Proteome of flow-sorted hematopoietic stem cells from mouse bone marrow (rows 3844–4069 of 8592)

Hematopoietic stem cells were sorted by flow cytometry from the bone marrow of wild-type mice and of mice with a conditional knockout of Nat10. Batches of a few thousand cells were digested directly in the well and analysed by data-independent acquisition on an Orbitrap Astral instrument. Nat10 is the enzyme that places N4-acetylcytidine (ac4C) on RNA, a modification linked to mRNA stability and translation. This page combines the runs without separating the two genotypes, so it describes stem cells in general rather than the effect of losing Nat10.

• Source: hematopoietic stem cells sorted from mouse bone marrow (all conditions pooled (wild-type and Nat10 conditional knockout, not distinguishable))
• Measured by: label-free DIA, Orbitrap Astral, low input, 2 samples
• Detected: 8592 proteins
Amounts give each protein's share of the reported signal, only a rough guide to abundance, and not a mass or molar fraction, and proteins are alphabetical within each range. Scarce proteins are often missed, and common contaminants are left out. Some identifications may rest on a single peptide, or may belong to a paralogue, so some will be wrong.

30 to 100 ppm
• Abcf3 ATP-binding cassette sub-family F member 3
• Abt1 Activator of basal transcription 1
• Acd Adrenocortical dysplasia protein
• Acss2 Acetyl-coenzyme A synthetase, cytoplasmic
• Actr5 Actin-related protein 5
• Agpat4 1-acyl-sn-glycerol-3-phosphate acyltransferase delta
• Akap9 A-kinase anchor protein 9
• Alg3 Dol-P-Man:Man(5)GlcNAc(2)-PP-Dol alpha-1,3-mannosyltransferase
• Ap1g2 AP-1 complex subunit gamma-like 2
• Apoa2 Apolipoprotein A-II
• Arhgap30 Rho GTPase-activating protein 30
• Arhgap31 Rho GTPase-activating protein 31
• Arpin Arpin
• Art4 Ecto-ADP-ribosyltransferase 4
• Atp5if1 ATPase inhibitor, mitochondrial
• Atp6v1d V-type proton ATPase subunit D
• Blmh Bleomycin hydrolase
• Bmp2k BMP-2-inducible protein kinase
• Brd9 Bromodomain-containing protein 9
• Bsg Basigin
• Bud13 BUD13 homolog
• Cant1 Soluble calcium-activated nucleotidase 1
• Cd34 Hematopoietic progenitor cell antigen CD34
• Cd84 SLAM family member 5
• Cdc27 Cell division cycle protein 27 homolog
• Cdyl Chromodomain Y-like protein
• Celf2 CUGBP Elav-like family member 2
• Cenpq Centromere protein Q
• Cers4 Ceramide synthase 4
• Cers5 Ceramide synthase 5
• Cfh Complement factor H
• Cic Protein capicua homolog
• Cln5 Bis(monoacylglycero)phosphate synthase CLN5
• Cma1 Chymase
• Cnot10 CCR4-NOT transcription complex subunit 10
• Cnot11 CCR4-NOT transcription complex subunit 11
• Cnot7 CCR4-NOT transcription complex subunit 7
• Cnst Consortin
• Cog6 Conserved oligomeric Golgi complex subunit 6
• Coq5 2-methoxy-6-polyprenyl-1,4-benzoquinol methylase, mitochondrial
• Cox16 Cytochrome c oxidase assembly protein COX16 homolog, mitochondrial
• Cox4i2 Cytochrome c oxidase subunit 4 isoform 2, mitochondrial
• Cr1l Complement component receptor 1-like protein
• Creld1 Protein disulfide isomerase Creld1
• Ctss Cathepsin S
• Cyp51a1 Lanosterol 14-alpha demethylase
• Dcaf1 DDB1- and CUL4-associated factor 1
• Derl2 Derlin-2
• Dhx29 ATP-dependent RNA helicase DHX29
• Dhx33 ATP-dependent RNA helicase DHX33
• Dld Dihydrolipoyl dehydrogenase, mitochondrial
• Dlgap4 Disks large-associated protein 4
• Dmac2l ATP synthase subunit s, mitochondrial
• Dnajc17 DnaJ homolog subfamily C member 17
• Dnajc5 DnaJ homolog subfamily C member 5
• Dnph1 5-hydroxymethyl-dUMP N-hydrolase
• Dock7 Dedicator of cytokinesis protein 7
• Dok1 Docking protein 1
• Eif2b5 Translation initiation factor eIF2B subunit epsilon
• Eif4e2 Eukaryotic translation initiation factor 4E type 2
• Eloa Elongin-A
• Emc10 ER membrane protein complex subunit 10
• Eml3 Echinoderm microtubule-associated protein-like 3
• Enpp4 Bis(5'-adenosyl)-triphosphatase enpp4
• ENSEMBL:ENSBTAP00000024146 taurus) similar to alpha-2-macroglobulin isoform 1
• Ercc2 General transcription and DNA repair factor IIH helicase subunit XPD
• Ergic2 Endoplasmic reticulum-Golgi intermediate compartment protein 2
• Ess2 Splicing factor ESS-2 homolog
• Exoc3 Exocyst complex component 3
• Exoc5 Exocyst complex component 5
• Fam32a Protein FAM32A
• Fap Prolyl endopeptidase FAP
• Frmd8 FERM domain-containing protein 8
• Fth1 Ferritin heavy chain
• Gbp5 Guanylate-binding protein 5
• Gclc Glutamate--cysteine ligase catalytic subunit
• Gga2 ADP-ribosylation factor-binding protein GGA2
• Ggps1 Geranylgeranyl pyrophosphate synthase
• Grsf1 G-rich sequence factor 1
• Grwd1 Glutamate-rich WD repeat-containing protein 1
• Gstt1 Glutathione S-transferase theta-1
• Hdac6 Protein deacetylase HDAC6
• Hesx1 Homeobox expressed in ES cells 1
• Hgh1 Protein HGH1 homolog
• Hgs Hepatocyte growth factor-regulated tyrosine kinase substrate
• Hid1 Protein HID1
• Hk3 Hexokinase-3
• Hps1 BLOC-3 complex member HPS1
• Hpse Heparanase
• Idi1 Isopentenyl-diphosphate Delta-isomerase 1
• Ier3ip1 Immediate early response 3-interacting protein 1
• Ifi203 Interferon-activable protein 203
• Incenp Inner centromere protein
• Inip SOSS complex subunit C
• Inpp5b Type II inositol 1,4,5-trisphosphate 5-phosphatase
• Inppl1 Phosphatidylinositol 3,4,5-trisphosphate 5-phosphatase 2
• Itm2b Integral membrane protein 2B
• Itprip Inositol 1,4,5-trisphosphate receptor-interacting protein
• Jam3 Junctional adhesion molecule C
• Jchain Immunoglobulin J chain
• Kansl3 KAT8 regulatory NSL complex subunit 3
• Kct2 Keratinocyte-associated transmembrane protein 2
• Kdm6a Lysine-specific demethylase 6A
• Kif22 Kinesin-like protein KIF22
• Kmt2a Histone-lysine N-methyltransferase 2A
• Lgals8 Galectin-8
• Lpl Lipoprotein lipase
• Lyrm4 LYR motif-containing protein 4
• Mapk12 Mitogen-activated protein kinase 12
• Mark3 MAP/microtubule affinity-regulating kinase 3
• Med12 Mediator of RNA polymerase II transcription subunit 12
• Minpp1 Multiple inositol polyphosphate phosphatase 1
• Mrpl20 Large ribosomal subunit protein bL20m
• Myo1f Unconventional myosin-If
• Naalad2 N-acetylated-alpha-linked acidic dipeptidase 2
• Ndrg2 Protein NDRG2
• Nek6 Serine/threonine-protein kinase Nek6
• Nelfe Negative elongation factor E
• Nkap NF-kappa-B-activating protein
• Npm3 Nucleoplasmin-3
• Nsun4 5-cytosine rRNA methyltransferase NSUN4
• Nt5c2 Cytosolic purine 5'-nucleotidase
• Nub1 NEDD8 ultimate buster 1
• Oas1a 2'-5'-oligoadenylate synthase 1A
• Opa3 Optic atrophy 3 protein homolog
• Otulin Ubiquitin thioesterase otulin
• Padi1 Protein-arginine deiminase type-1
• Pag1 Phosphoprotein associated with glycosphingolipid-enriched microdomains 1
• Pakap PALM2-AKAP2 fusion protein
• Parp14 Protein mono-ADP-ribosyltransferase PARP14
• Pcp4l1 Purkinje cell protein 4-like protein 1
• Pctp Phosphatidylcholine transfer protein
• Pdcl3 Phosducin-like protein 3
• Pdk2 [Pyruvate dehydrogenase (acetyl-transferring)] kinase isozyme 2, mitochondrial
• Phax Phosphorylated adapter RNA export protein
• Pik3r1 Phosphatidylinositol 3-kinase regulatory subunit alpha
• Plxnb2 Plexin-B2
• Polr3c DNA-directed RNA polymerase III subunit RPC3
• Ppfibp2 Liprin-beta-2
• Ppp2r5a Serine/threonine-protein phosphatase 2A 56 kDa regulatory subunit alpha isoform
• Psma6 Proteasome subunit alpha type-6
• Psmb1 Proteasome subunit beta type-1
• Psmd10 26S proteasome non-ATPase regulatory subunit 10
• Psmg3 Proteasome assembly chaperone 3
• Ptcd2 Pentatricopeptide repeat-containing protein 2, mitochondrial
• Ptdss2 Phosphatidylserine synthase 2
• Ptpn23 Tyrosine-protein phosphatase non-receptor type 23
• Pum2 Pumilio homolog 2
• Pwwp3a PWWP domain-containing DNA repair factor 3A
• Pzp Pregnancy zone protein
• Q3U7U4 Transmembrane protein C1orf162 homolog
• Q9D7E4 UPF0449 protein C19orf25 homolog
• Rabgap1l Rab GTPase-activating protein 1-like
• Rabgef1 Rab5 GDP/GTP exchange factor
• Rai1 Retinoic acid-induced protein 1
• Ramac RNA guanine-N7 methyltransferase activating subunit
• Rbm33 RNA-binding protein 33
• Rgcc Regulator of cell cycle RGCC
• Rpap3 RNA polymerase II-associated protein 3
• Rusf1 RUS family member 1
• Sdf2 Stromal cell-derived factor 2
• Selenoo Protein adenylyltransferase SelO, mitochondrial
• Septin4 Septin-4
• Setd2 Histone-lysine N-methyltransferase SETD2
• Sil1 Nucleotide exchange factor SIL1
• Slain2 SLAIN motif-containing protein 2
• Slc25a35 Solute carrier family 25 member 35
• Slc30a6 Zinc transporter 6
• Slc38a7 Sodium-coupled neutral amino acid transporter 7
• Slc43a1 Large neutral amino acids transporter small subunit 3
• Slu7 Pre-mRNA-splicing factor SLU7
• Smc5 Structural maintenance of chromosomes protein 5
• Smc6 Structural maintenance of chromosomes protein 6
• Snx4 Sorting nexin-4
• Src Proto-oncogene tyrosine-protein kinase Src
• Srd5a3 Polyprenal reductase
• Ssh3 Protein phosphatase Slingshot homolog 3
• Ston2 Stonin-2
• Sumf1 Formylglycine-generating enzyme
• Taf6l TAF6-like RNA polymerase II p300/CBP-associated factor-associated factor 65 kDa subunit 6L
• Tanc1 Protein TANC1
• Tax1bp1 Tax1-binding protein 1 homolog
• Tbl1x F-box-like/WD repeat-containing protein TBL1X
• Tdp2 Tyrosyl-DNA phosphodiesterase 2
• Tmem259 Membralin
• Tmem263 Transmembrane protein 263
• Tmem30a Cell cycle control protein 50A
• Tmem63a Mechanosensitive cation channel TMEM63A
• Tmem87a Transmembrane protein 87A
• Top3b DNA topoisomerase 3-beta-1
• Tor4a Torsin-4A
• Tprg1l Tumor protein p63-regulated gene 1-like protein
• Trappc6b Trafficking protein particle complex subunit 6B
• Trip10 Cdc42-interacting protein 4
• Trub1 Pseudouridylate synthase TRUB1
• Tsen15 tRNA-splicing endonuclease subunit Sen15
• Tspan9 Tetraspanin-9
• Tssc4 U5 small nuclear ribonucleoprotein TSSC4
• Txndc9 Thioredoxin domain-containing protein 9
• Ube2q1 Ubiquitin-conjugating enzyme E2 Q1
• Ube3c Ubiquitin-protein ligase E3C
• Ublcp1 Ubiquitin-like domain-containing CTD phosphatase 1
• Unc93b1 Protein unc-93 homolog B1
• Uprt Uracil phosphoribosyltransferase homolog
• Uros Uroporphyrinogen-III synthase
• Vma12 Vacuolar ATPase assembly protein VMA12
• Vta1 Vacuolar protein sorting-associated protein VTA1 homolog
• Wars2 Tryptophan--tRNA ligase, mitochondrial
• Wdr6 tRNA (34-2'-O)-methyltransferase regulator WDR6
• Xpot Exportin-T
• Yif1a Protein YIF1A
• Zmym2 Zinc finger MYM-type protein 2
• Znf24 Zinc finger protein 24
• Znf521 Zinc finger protein 521
• Znf787 Zinc finger protein 787
• Znf865 Zinc finger protein 865

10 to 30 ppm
• Clasp1 CLIP-associating protein 1
• Gpatch11 G patch domain-containing protein 11
• Rac2 Ras-related C3 botulinum toxin substrate 2
• Sp2 Transcription factor Sp2
• Sra1 Steroid receptor RNA activator 1
• Stx18 Syntaxin-18
• Tia1 Cytotoxic granule associated RNA binding protein TIA1
• Ubn1 Ubinuclein-1
• Yipf2 Protein YIPF2
• Zmat2 Zinc finger matrin-type protein 2